FERMT1 (Fermitin family member 1) in Sus scrofa

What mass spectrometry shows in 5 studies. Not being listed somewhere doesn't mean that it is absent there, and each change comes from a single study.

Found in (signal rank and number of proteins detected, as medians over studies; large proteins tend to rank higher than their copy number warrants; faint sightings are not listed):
pancreatic ductal organoids; #1000 of 8300 (1 study)
IPEC-J2 cells (Sus scrofa with Salmonella enterica); #750 of 2100 (1 study)
anterior pituitary cells; #1300 of 6400 (1 study)
IPEC-J2 cells; #840 of 2000 (1 study)
stomach fundus; #1400 of 2400 (1 study)

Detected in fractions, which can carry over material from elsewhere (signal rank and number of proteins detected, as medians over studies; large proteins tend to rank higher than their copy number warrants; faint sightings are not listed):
seminal plasma, extracellular vesicles; #450 of 1800 (1 study)